PF3D7_1032500 – Derlin in Plasmodium falciparum [Q8IJ82]

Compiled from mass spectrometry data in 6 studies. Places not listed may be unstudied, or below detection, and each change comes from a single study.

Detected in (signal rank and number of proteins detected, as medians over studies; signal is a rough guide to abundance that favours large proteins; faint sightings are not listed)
gametocytes	#330 of 4300 (1 study)
cultured cells (Plasmodium falciparum with Homo sapiens)	#510 of 2500 (1 study)
stage V gametocytes	#790 of 2300 (1 study)
cultured cells	#1300 of 3800 (2 studies, 920 to 1600)
asexual blood stage (Plasmodium falciparum with Homo sapiens)	#2600 of 5900 (1 study)

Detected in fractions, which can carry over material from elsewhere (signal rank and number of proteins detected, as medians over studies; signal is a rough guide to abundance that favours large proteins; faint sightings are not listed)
gametocytes, 35-45% sucrose fraction	#200 of 1700 (1 study)
gametocytes, 45-60% sucrose fraction	#290 of 1700 (1 study)